CRACD like (Cracdl) in Rattus norvegicus [D3ZBU7]

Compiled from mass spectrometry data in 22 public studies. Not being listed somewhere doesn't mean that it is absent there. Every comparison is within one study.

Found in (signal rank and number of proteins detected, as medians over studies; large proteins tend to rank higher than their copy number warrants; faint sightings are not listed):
medial prefrontal cortex [no. 680 of 4500 (1 study)]
medial amygdala [no. 690 of 4500 (1 study)]
frontal cortex [no. 890 of 5800 (2 studies, 660 to 1100)]
visual cortex [no. 600 of 1900 (1 study)]
nucleus accumbens [no. 1200 of 5900 (2 studies, 1100 to 1200)]
hippocampus [no. 1100 of 4400 (9 studies, middle half 590 to 1400)]
neocortex [no. 980 of 3300 (1 study)]
cerebral cortex [no. 1400 of 3900 (1 study)]
brain [no. 1500 of 3900 (3 studies, 860 to 1600)]
urine [no. 1300 of 1900 (1 study)]
neurointermediate lobe of pituitary [no. 2500 of 7000 (1 study)]
submandibular gland [no. 2700 of 4700 (1 study)]

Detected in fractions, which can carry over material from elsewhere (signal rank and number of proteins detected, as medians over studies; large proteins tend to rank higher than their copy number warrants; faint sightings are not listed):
hippocampus, synaptoneurosomes [no. 590 of 3800 (1 study)]
frontal cortex, synaptosomes [no. 1100 of 6700 (1 study)]
striatum, membranes [no. 660 of 2400 (1 study)]

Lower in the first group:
MCAO with 1 day reperfusion vs sham — right cerebral cortex of adult rats — 1.7x (n=4)
MCAO with 7 days reperfusion vs sham — right cerebral cortex of adult rats — 2.5x (n=4)
MCAO with 14 days reperfusion vs sham — right cerebral cortex of adult rats — 2x (n=4)
NHE6 knockout vs wild type — hippocampus of 8.5-month-old male rats — 1.3x (n=7)